Proteins in nuclear polyG–EGFP inclusions purified from human HEK293T cells (1 to 257 of 515)

Human HEK293T cells were transfected to express a nuclear-targeted polyglycine (polyG) protein fused to EGFP. PolyG proteins arise from expanded GGC repeats and form intranuclear inclusions in neuronal intranuclear inclusion disease (NIID). After 48 h, nuclei were isolated and digested with DNase and RNase. The material was then washed with 2 M salt and with sarcosyl detergent, and the insoluble pellet left after ultracentrifugation was kept as the inclusion fraction.

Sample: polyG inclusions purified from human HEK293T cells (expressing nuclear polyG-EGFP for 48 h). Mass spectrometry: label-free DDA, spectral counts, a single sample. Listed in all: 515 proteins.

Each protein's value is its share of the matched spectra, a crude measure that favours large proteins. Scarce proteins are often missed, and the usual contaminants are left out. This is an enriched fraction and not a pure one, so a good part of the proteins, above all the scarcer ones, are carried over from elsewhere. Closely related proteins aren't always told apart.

Gene,Accession,Protein,Amount (%),Known location
HNRNPM,P52272,Heterogeneous nuclear ribonucleoprotein M,1.4,nucleus and nucleolus
PRKDC,P78527,DNA-dependent protein kinase catalytic subunit,1.4,nucleus and nucleolus
VIM,P08670,Vimentin,1.1,cytoplasm and cytoskeleton
SRRM2,Q9UQ35,Serine/arginine repetitive matrix protein 2,0.88,nucleus
TUBB,P07437,Tubulin beta chain,0.86,cytoplasm and cytoskeleton
DDX5,P17844,Probable ATP-dependent RNA helicase DDX5,0.78,nucleus and nucleolus
HNRNPA2B1,P22626,Heterogeneous nuclear ribonucleoproteins A2/B1,0.78,nucleus and nucleoplasm
FASN,P49327,Fatty acid synthase,0.76,cytoplasm and melanosome
NCL,P19338,Nucleolin,0.61,nucleus and nucleolus
ACTG1,P63261,"Actin, cytoplasmic 2",0.59,cytoplasm and cytoskeleton
PARP1,P09874,Poly [ADP-ribose] polymerase 1,0.59,chromosome and nucleus
HNRNPU,Q00839,Heterogeneous nuclear ribonucleoprotein U,0.59,nucleus and chromosome
RBMX,P38159,"RNA-binding motif protein, X chromosome",0.56,nucleus
RPS27A,P62979,Ubiquitin-ribosomal protein eS31 fusion protein,0.54,cytoplasm and nucleus
EEF2,P13639,Elongation factor 2,0.51,cytoplasm and nucleus
DHX9,Q08211,ATP-dependent RNA helicase A,0.51,nucleus and nucleoplasm
DDX3X,O00571,ATP-dependent RNA helicase DDX3X,0.51,cell membrane and nucleus
HSP90AB1,P08238,Heat shock protein HSP 90-beta,0.49,cytoplasm and melanosome
ATP5F1A,P25705,"ATP synthase F(1) complex subunit alpha, mitochondrial",0.49,mitochondrion and cell membrane
PLEC,Q15149,Plectin,0.49,cytoplasm and cytoskeleton
DSP,P15924,Desmoplakin,0.47,cell junction and desmosome
H3C1,P68431,Histone H3.1,0.47,nucleus and chromosome
KRT8,P05787,"Keratin, type II cytoskeletal 8",0.44,cytoplasm and nucleus
SFPQ,P23246,"Splicing factor, proline- and glutamine-rich",0.44,nucleus and cytoplasm
RBM14,Q96PK6,RNA-binding protein 14,0.44,nucleus and nucleolus
DDX21,Q9NR30,Nucleolar RNA helicase 2,0.44,nucleus and nucleolus
DDX17,Q92841,Probable ATP-dependent RNA helicase DDX17,0.42,nucleus and nucleolus
PKM,P14618,Pyruvate kinase PKM,0.42,cytoplasm and nucleus
TUBA1A,Q71U36,Tubulin alpha-1A chain,0.39,cytoplasm and cytoskeleton
HNRNPK,P61978,Heterogeneous nuclear ribonucleoprotein K,0.39,cytoplasm and nucleus
DHX15,O43143,ATP-dependent RNA helicase DHX15,0.39,nucleus and nucleolus
SON,P18583,Protein SON,0.37,nucleus
RPL4,P36578,Large ribosomal subunit protein uL4,0.37,cytoplasm
NOP2,P46087,28S rRNA (cytosine(4447)-C(5))-methyltransferase,0.37,nucleus and nucleolus
HSPA1A,P0DMV8,Heat shock 70 kDa protein 1A,0.37,cytoplasm and nucleus
MYH9,P35579,Myosin-9,0.37,cytoplasm and cytoskeleton
NUMA1,Q14980,Nuclear mitotic apparatus protein 1,0.37,nucleus and nucleoplasm
RPS3,P23396,Small ribosomal subunit protein uS3,0.34,cytoplasm and nucleus
RPL13,P26373,Large ribosomal subunit protein eL13,0.32,cytoplasm
FUS,P35637,RNA-binding protein FUS,0.32,nucleus
H4C1,P62805,Histone H4,0.32,nucleus and chromosome
TRA2A,Q13595,Transformer-2 protein homolog alpha,0.32,nucleus
ATP5F1B,P06576,"ATP synthase F(1) complex subunit beta, mitochondrial",0.32,mitochondrion
CCT4,P50991,T-complex protein 1 subunit delta,0.32,cytoplasm and melanosome
EIF3A,Q14152,Eukaryotic translation initiation factor 3 subunit A,0.32,cytoplasm
IRS4,O14654,Insulin receptor substrate 4,0.32,cell membrane
MATR3,P43243,Matrin-3,0.32,nucleus
UBA1,P22314,Ubiquitin-like modifier-activating enzyme 1,0.32,cytoplasm and mitochondrion
EPRS1,P07814,Bifunctional glutamate/proline--tRNA ligase,0.32,cytoplasm and cytosol
KRT18,P05783,"Keratin, type I cytoskeletal 18",0.32,nucleus and cytoplasm
MTHFD1,P11586,"C-1-tetrahydrofolate synthase, cytoplasmic",0.32,cytoplasm
RPL3,P39023,Large ribosomal subunit protein uL3,0.32,nucleus and nucleolus
HNRNPA3,P51991,Heterogeneous nuclear ribonucleoprotein A3,0.32,nucleus
DHX30,Q7L2E3,ATP-dependent RNA helicase DHX30,0.29,cytoplasm and mitochondrion
RTCB,Q9Y3I0,RNA-splicing ligase RtcB homolog,0.29,nucleus and cytoplasm
DYNC1H1,Q14204,Cytoplasmic dynein 1 heavy chain 1,0.29,cytoplasm and cytoskeleton
RSL1D1,O76021,Ribosomal L1 domain-containing protein 1,0.29,nucleus and nucleolus
RPS4X,P62701,"Small ribosomal subunit protein eS4, X isoform",0.29,cytoplasm and nucleus
MYBBP1A,Q9BQG0,Myb-binding protein 1A,0.29,cytoplasm and nucleus
CLTC,Q00610,Clathrin heavy chain 1,0.29,cytoplasmic vesicle membrane and membrane
RPS3A,P61247,Small ribosomal subunit protein eS1,0.29,cytoplasm and nucleus
NOP56,O00567,Nucleolar protein 56,0.29,nucleus and nucleolus
SRSF6,Q13247,Serine/arginine-rich splicing factor 6,0.29,nucleus
KHDRBS1,Q07666,"KH domain-containing, RNA-binding, signal transduction-associated protein 1",0.27,nucleus and cytoplasm
PPAN,Q9NQ55,Suppressor of SWI4 1 homolog,0.27,nucleus and nucleolus
RPL7A,P62424,Large ribosomal subunit protein eL8,0.27,cytoplasm
ATAD3A,Q9NVI7,ATPase family AAA domain-containing protein 3A,0.27,mitochondrion
EEF1G,P26641,Elongation factor 1-gamma,0.27,
LRPPRC,P42704,"Leucine-rich PPR motif-containing protein, mitochondrial",0.27,mitochondrion and nucleus
PRPF8,Q6P2Q9,Pre-mRNA-processing-splicing factor 8,0.27,nucleus
GTPBP4,Q9BZE4,GTP-binding protein 4,0.27,nucleus and nucleolus
ALDH18A1,P54886,Delta-1-pyrroline-5-carboxylate synthase,0.27,mitochondrion
TOP2A,P11388,DNA topoisomerase 2-alpha,0.27,cytoplasm and nucleus
RBM4,Q9BWF3,RNA-binding protein 4,0.25,nucleus and nucleolus
RACK1,P63244,Small ribosomal subunit protein RACK1,0.25,cell membrane and cytoplasm
RPS16,P62249,Small ribosomal subunit protein uS9,0.25,cytoplasm and nucleus
IGF2BP1,Q9NZI8,Insulin-like growth factor 2 mRNA-binding protein 1,0.25,nucleus and cytoplasm
SRSF1,Q07955,Serine/arginine-rich splicing factor 1,0.25,cytoplasm and nucleus
RPS8,P62241,Small ribosomal subunit protein eS8,0.25,cytoplasm and membrane
RPL7,P18124,Large ribosomal subunit protein uL30,0.25,cytoplasm
GAPDH,P04406,Glyceraldehyde-3-phosphate dehydrogenase,0.25,cytoplasm and cytosol
HNRNPC,P07910,Heterogeneous nuclear ribonucleoproteins C1/C2,0.25,nucleus
HNRNPH3,P31942,Heterogeneous nuclear ribonucleoprotein H3,0.25,nucleus
ENO1,P06733,Alpha-enolase,0.25,cytoplasm and cell membrane
NONO,Q15233,Non-POU domain-containing octamer-binding protein,0.25,nucleus and nucleolus
MDH2,P40926,"Malate dehydrogenase, mitochondrial",0.25,mitochondrion
ALDOA,P04075,Fructose-bisphosphate aldolase A,0.25,cytoplasm and myofibril
SUPT16H,Q9Y5B9,FACT complex subunit SPT16,0.25,nucleus and chromosome
HNRNPH1,P31943,Heterogeneous nuclear ribonucleoprotein H,0.25,nucleus and nucleoplasm
ADAR,P55265,Double-stranded RNA-specific adenosine deaminase,0.25,cytoplasm and nucleus
DDX54,Q8TDD1,ATP-dependent RNA helicase DDX54,0.25,nucleus and nucleolus
FTSJ3,Q8IY81,pre-rRNA 2'-O-ribose RNA methyltransferase FTSJ3,0.25,nucleus and nucleolus
RPS9,P46781,Small ribosomal subunit protein uS4,0.25,cytoplasm and nucleus
HADHA,P40939,"Trifunctional enzyme subunit alpha, mitochondrial",0.25,mitochondrion
SHMT2,P34897,"Serine hydroxymethyltransferase, mitochondrial",0.25,mitochondrion and cytoplasm
CCT2,P78371,T-complex protein 1 subunit beta,0.25,cytoplasm
HSPA8,P11142,Heat shock cognate 71 kDa protein,0.25,cytoplasm and melanosome
PHGDH,O43175,D-3-phosphoglycerate dehydrogenase,0.25,
RPL14,P50914,Large ribosomal subunit protein eL14,0.22,cytoplasm
EEF1A1,P68104,Elongation factor 1-alpha 1,0.22,cytoplasm and nucleus
ILF3,Q12906,Interleukin enhancer-binding factor 3,0.22,nucleus and nucleolus
PRDX1,Q06830,Peroxiredoxin-1,0.22,cytoplasm and melanosome
TRIM28,Q13263,Transcription intermediary factor 1-beta,0.22,nucleus
RPL23,P62829,Large ribosomal subunit protein uL14,0.22,cytoplasm
EIF4G1,Q04637,Eukaryotic translation initiation factor 4 gamma 1,0.22,cytoplasm and nucleus
H1-4,P10412,Histone H1.4,0.22,nucleus and chromosome
MTA2,O94776,Metastasis-associated protein MTA2,0.22,nucleus
GANAB,Q14697,Neutral alpha-glucosidase AB,0.22,endoplasmic reticulum and Golgi
NOLC1,Q14978,Nucleolar and coiled-body phosphoprotein 1,0.22,nucleus and nucleolus
EIF4A1,P60842,Eukaryotic initiation factor 4A-I,0.22,cytoplasm and perinuclear region
FUBP1,Q96AE4,Far upstream element-binding protein 1,0.22,nucleus
HNRNPA1,P09651,Heterogeneous nuclear ribonucleoprotein A1,0.2,nucleus and cytoplasm
RPL18A,Q02543,Large ribosomal subunit protein eL20,0.2,cytoplasm
PCBP1,Q15365,Poly(rC)-binding protein 1,0.2,nucleus and cytoplasm
RPS6,P62753,Small ribosomal subunit protein eS6,0.2,cytoplasm and nucleus
RPL35A,P18077,Large ribosomal subunit protein eL33,0.2,cytoplasm
RPL11,P62913,Large ribosomal subunit protein uL5,0.2,nucleus and nucleolus
RPL24,P83731,Large ribosomal subunit protein eL24,0.2,cytoplasm
ACLY,P53396,ATP-citrate synthase,0.2,cytoplasm and cytosol
H2BC11,P06899,Histone H2B type 1-J,0.2,nucleus and chromosome
RPL8,P62917,Large ribosomal subunit protein uL2,0.2,cytoplasm
RCC1,P18754,Regulator of chromosome condensation,0.2,nucleus and chromosome
PDIA3,P30101,Protein disulfide-isomerase A3,0.2,endoplasmic reticulum and melanosome
FBL,P22087,rRNA 2'-O-methyltransferase fibrillarin,0.2,nucleus and nucleolus
SND1,Q7KZF4,Staphylococcal nuclease domain-containing protein 1,0.2,cytoplasm and nucleus
ZC3HAV1,Q7Z2W4,Zinc finger CCCH-type antiviral protein 1,0.2,cytoplasm and nucleus
DDX1,Q92499,ATP-dependent RNA helicase DDX1,0.2,nucleus and cytoplasm
PHB2,Q99623,Prohibitin-2,0.2,mitochondrion and cytoplasm
BOP1,Q14137,Ribosome biogenesis protein BOP1,0.2,nucleus and nucleolus
PFAS,O15067,Phosphoribosylformylglycinamidine synthase,0.2,cytoplasm
CHD4,Q14839,Chromodomain-helicase-DNA-binding protein 4,0.2,nucleus and cytoplasm
HSP90AA1,P07900,Heat shock protein HSP 90-alpha,0.2,nucleus and cytoplasm
FLNA,P21333,Filamin-A,0.2,cytoplasm and cell cortex
SNRNP200,O75643,U5 small nuclear ribonucleoprotein 200 kDa helicase,0.2,nucleus
HSPD1,P10809,"60 kDa heat shock protein, mitochondrial",0.2,mitochondrion
HSD17B10,Q99714,3-hydroxyacyl-CoA dehydrogenase type-2,0.17,mitochondrion
RPL28,P46779,Large ribosomal subunit protein eL28,0.17,cytoplasm
NPM1,P06748,Nucleophosmin,0.17,nucleus and nucleolus
LMNB2,Q03252,Lamin-B2,0.17,nucleus
TRAP1,Q12931,"Heat shock protein 75 kDa, mitochondrial",0.17,mitochondrion
CCT3,P49368,T-complex protein 1 subunit gamma,0.17,cytoplasm
U2AF1,Q01081,Splicing factor U2AF 35 kDa subunit,0.17,nucleus
PPIA,P62937,Peptidyl-prolyl cis-trans isomerase A,0.17,cytoplasm and secreted
RBM39,Q14498,RNA-binding protein 39,0.17,nucleus
HNRNPA0,Q13151,Heterogeneous nuclear ribonucleoprotein A0,0.17,nucleus
TCOF1,Q13428,Treacle protein,0.17,nucleus and nucleolus
NAT10,Q9H0A0,RNA cytidine acetyltransferase,0.17,nucleus and nucleolus
RUVBL2,Q9Y230,RuvB-like 2,0.17,nucleus and nucleoplasm
DNAJC7,Q99615,DnaJ homolog subfamily C member 7,0.17,cytoplasm and nucleus
RPL6,Q02878,Large ribosomal subunit protein eL6,0.17,cytoplasm and cytosol
MARCHF7,Q9H992,E3 ubiquitin-protein ligase MARCHF7,0.17,cytoplasm
RPS2,P15880,Small ribosomal subunit protein uS5,0.17,cytoplasm and nucleus
SUMO1,P63165,Small ubiquitin-related modifier 1,0.17,nucleus and cytoplasm
HSP90B1,P14625,Endoplasmin,0.17,endoplasmic reticulum and sarcoplasmic reticulum lumen
PES1,O00541,Pescadillo homolog,0.17,nucleus and nucleolus
PRPF6,O94906,Pre-mRNA-processing factor 6,0.17,nucleus and nucleoplasm
LMNA,P02545,Prelamin-A/C,0.17,nucleus and nucleoplasm
PABPC1,P11940,Polyadenylate-binding protein 1,0.17,cytoplasm and stress granule
PNN,Q9H307,Pinin,0.17,nucleus and cell junction
JUP,P14923,Junction plakoglobin,0.17,cell junction and adherens junction
RPS11,P62280,Small ribosomal subunit protein uS17,0.17,cytoplasm and nucleus
TCP1,P17987,T-complex protein 1 subunit alpha,0.17,cytoplasm and cytosol
RBM15,Q96T37,RNA-binding protein 15,0.17,nucleus and nucleoplasm
FDXR,P22570,"NADPH:adrenodoxin oxidoreductase, mitochondrial",0.17,mitochondrion
HNRNPUL2,Q1KMD3,Heterogeneous nuclear ribonucleoprotein U-like protein 2,0.17,nucleus
DDX10,Q13206,Probable ATP-dependent RNA helicase DDX10,0.17,cytoplasm and nucleus
CCT8,P50990,T-complex protein 1 subunit theta,0.17,cytoplasm and cytoskeleton
TUFM,P49411,"Elongation factor Tu, mitochondrial",0.17,mitochondrion
MCM7,P33993,DNA replication licensing factor MCM7,0.17,nucleus and chromosome
HSPA9,P38646,"Stress-70 protein, mitochondrial",0.17,mitochondrion and nucleus
RPL34,P49207,Large ribosomal subunit protein eL34,0.15,cytoplasm and cytosol
HNRNPR,O43390,Heterogeneous nuclear ribonucleoprotein R,0.15,nucleus and microsome
SURF6,O75683,Surfeit locus protein 6,0.15,nucleus and nucleoplasm
PDHA1,P08559,"Pyruvate dehydrogenase E1 component subunit alpha, somatic form, mitochondrial",0.15,mitochondrion
GART,P22102,Trifunctional purine biosynthetic protein adenosine-3,0.15,
HSPA4,P34932,Heat shock 70 kDa protein 4,0.15,cytoplasm
KPNA2,P52292,Importin subunit alpha-1,0.15,cytoplasm and nucleus
RPL26,P61254,Large ribosomal subunit protein uL24,0.15,cytoplasm
EIF3B,P55884,Eukaryotic translation initiation factor 3 subunit B,0.15,cytoplasm and stress granule
RAN,P62826,GTP-binding nuclear protein Ran,0.15,nucleus and cytoplasm
NSUN2,Q08J23,RNA cytosine C(5)-methyltransferase NSUN2,0.15,nucleus and nucleolus
TARDBP,Q13148,TAR DNA-binding protein 43,0.15,nucleus and cytoplasm
RRP1B,Q14684,Ribosomal RNA processing protein 1 homolog B,0.15,nucleus and nucleolus
FAM120A,Q9NZB2,Constitutive coactivator of PPAR-gamma-like protein 1,0.15,cytoplasm and cell membrane
LUC7L2,Q9Y383,Putative RNA-binding protein Luc7-like 2,0.15,nucleus and nucleoplasm
TAGLN2,P37802,Transgelin-2,0.15,
MIF,P14174,Macrophage migration inhibitory factor,0.15,secreted and cytoplasm
H2AC1,Q96QV6,Histone H2A type 1-A,0.15,nucleus and chromosome
DDX18,Q9NVP1,ATP-dependent RNA helicase DDX18,0.15,nucleus and nucleolus
CCT7,Q99832,T-complex protein 1 subunit eta,0.15,cytoplasm
UTP18,Q9Y5J1,U3 small nucleolar RNA-associated protein 18 homolog,0.15,nucleus and nucleolus
CCT6A,P40227,T-complex protein 1 subunit zeta,0.15,cytoplasm
IMPDH2,P12268,Inosine-5'-monophosphate dehydrogenase 2,0.15,cytoplasm and nucleus
SMARCA5,O60264,SWI/SNF-related matrix-associated actin-dependent regulator of chromatin subfamily A member 5,0.15,nucleus and chromosome
PRMT5,O14744,Protein arginine N-methyltransferase 5,0.15,cytoplasm and nucleus
LARS1,Q9P2J5,"Leucine--tRNA ligase, cytoplasmic",0.15,cytoplasm
HNRNPL,P14866,Heterogeneous nuclear ribonucleoprotein L,0.15,nucleus and nucleoplasm
MCM3,P25205,DNA replication licensing factor MCM3,0.15,nucleus and chromosome
DNMT1,P26358,DNA (cytosine-5)-methyltransferase 1,0.15,nucleus
SDHA,P31040,"Succinate dehydrogenase [ubiquinone] flavoprotein subunit, mitochondrial",0.15,mitochondrion
MCM5,P33992,DNA replication licensing factor MCM5,0.15,nucleus and chromosome
SLC25A5,P05141,ADP/ATP translocase 2,0.15,mitochondrion and membrane
AARS1,P49588,"Alanine--tRNA ligase, cytoplasmic",0.15,cytoplasm and nucleus
RPS14,P62263,Small ribosomal subunit protein uS11,0.15,cytoplasm and nucleus
SSRP1,Q08945,FACT complex subunit SSRP1,0.15,nucleus and nucleolus
RCC2,Q9P258,Protein RCC2,0.15,nucleus and nucleolus
DDX46,Q7L014,Probable ATP-dependent RNA helicase DDX46,0.15,nucleus and cajal body
RRS1,Q15050,Ribosome biogenesis regulatory protein homolog,0.15,nucleus and nucleolus
ELAVL1,Q15717,ELAV-like protein 1,0.15,cytoplasm and nucleus
DNTTIP2,Q5QJE6,Deoxynucleotidyltransferase terminal-interacting protein 2,0.15,nucleus and nucleolus
PLK1,P53350,Serine/threonine-protein kinase PLK1,0.15,nucleus and chromosome
FAM98B,Q52LJ0,Protein FAM98B,0.15,nucleus and cytoplasm
SLC25A13,Q9UJS0,"Electrogenic aspartate/glutamate antiporter SLC25A13, mitochondrial",0.12,mitochondrion
GCN1,Q92616,Stalled ribosome sensor GCN1,0.12,cytoplasm
THRAP3,Q9Y2W1,Thyroid hormone receptor-associated protein 3,0.12,nucleus and nucleoplasm
SLTM,Q9NWH9,SAFB-like transcription modulator,0.12,nucleus
SRP68,Q9UHB9,Signal recognition particle subunit SRP68,0.12,cytoplasm and nucleus
BCLAF1,Q9NYF8,Bcl-2-associated transcription factor 1,0.12,cytoplasm and nucleus
LRRC40,Q9H9A6,Leucine-rich repeat-containing protein 40,0.12,
DHX33,Q9H6R0,ATP-dependent RNA helicase DHX33,0.12,nucleus and nucleolus
GNL3,Q9BVP2,Guanine nucleotide-binding protein-like 3,0.12,nucleus and nucleolus
HSPA5,P11021,Endoplasmic reticulum chaperone BiP,0.12,endoplasmic reticulum and melanosome
HNRNPUL1,Q9BUJ2,Heterogeneous nuclear ribonucleoprotein U-like protein 1,0.12,nucleus
RPS25,P62851,Small ribosomal subunit protein eS25,0.12,cytoplasm
SRSF10,O75494,Serine/arginine-rich splicing factor 10,0.12,nucleus and cytoplasm
CKB,P12277,Creatine kinase B-type,0.12,cytoplasm and cytosol
LAP3,P28838,Cytosol aminopeptidase,0.12,cytoplasm
PYCR1,P32322,"Pyrroline-5-carboxylate reductase 1, mitochondrial",0.12,mitochondrion
MCM4,P33991,DNA replication licensing factor MCM4,0.12,nucleus and chromosome
ETFB,P38117,Electron transfer flavoprotein subunit beta,0.12,mitochondrion
VDAC2,P45880,Non-selective voltage-gated ion channel VDAC2,0.12,mitochondrion and membrane
RRP1,P56182,Ribosomal RNA processing protein 1 homolog A,0.12,nucleus and nucleolus
RPL30,P62888,Large ribosomal subunit protein eL30,0.12,cytoplasm
TSR1,Q2NL82,Pre-rRNA-processing protein TSR1 homolog,0.12,nucleus and nucleolus
SFXN1,Q9H9B4,Sideroflexin-1,0.12,mitochondrion
DDX56,Q9NY93,Probable ATP-dependent RNA helicase DDX56,0.12,nucleus and nucleolus
TAF15,Q92804,TATA-binding protein-associated factor 2N,0.12,nucleus and cytoplasm
RPSA2,A0A8I5KQE6,Small ribosomal subunit protein uS2B,0.12,cell membrane and cytoplasm
CDC5L,Q99459,Cell division cycle 5-like protein,0.12,nucleus and cytoplasm
VARS1,P26640,Valine--tRNA ligase,0.12,
IPO4,Q8TEX9,Importin-4,0.12,cytoplasm and nucleus
ATP1A1,P05023,Sodium/potassium-transporting ATPase subunit alpha-1,0.12,cell membrane and basolateral cell membrane
CAD,P27708,Multifunctional protein CAD,0.12,cytoplasm and nucleus
CFL1,P23528,Cofilin-1,0.12,nucleus and cytoplasm
PAICS,P22234,Bifunctional phosphoribosylaminoimidazole carboxylase/phosphoribosylaminoimidazole succinocarboxamide synthetase,0.12,
DARS1,P14868,"Aspartate--tRNA ligase, cytoplasmic",0.12,cytoplasm and cytosol
APRT,P07741,Adenine phosphoribosyltransferase,0.12,cytoplasm
LDHB,P07195,L-lactate dehydrogenase B chain,0.12,cytoplasm and mitochondrion
SF3B1,O75533,Splicing factor 3B subunit 1,0.12,nucleus
PSMC2,P35998,26S proteasome regulatory subunit 7,0.12,cytoplasm
PMPCB,O75439,Mitochondrial-processing peptidase subunit beta,0.12,mitochondrion
NUP210,Q8TEM1,Nuclear pore membrane glycoprotein 210,0.12,nucleus and nuclear pore complex
POLD1,P28340,DNA polymerase delta catalytic subunit,0.12,nucleus
INA,Q16352,Alpha-internexin,0.12,
KHSRP,Q92945,Far upstream element-binding protein 2,0.12,nucleus and cytoplasm
RALY,Q9UKM9,RNA-binding protein Raly,0.12,nucleus
RPL12,P30050,Large ribosomal subunit protein uL11,0.12,cytoplasm

RNA-binding proteins are prominent in the list, including several hnRNPs (M, A2/B1, U, K, C) and DEAD/DEAH-box helicases (DDX5, DDX17, DDX3X, DDX21, DHX9), with FUS, TAF15, MATR3 and SFPQ, many of which carry low-complexity domains that can co-aggregate. The sarcosyl-insoluble pellet also keeps cytoskeletal proteins such as vimentin, plectin and keratins 8 and 18, along with ribosomal and mitochondrial proteins. Values are each protein's percentage share of the spectral counts in a single sample, not absolute amounts. Without a matching insoluble fraction from cells lacking polyG, not every protein here can be taken as a specific inclusion partner.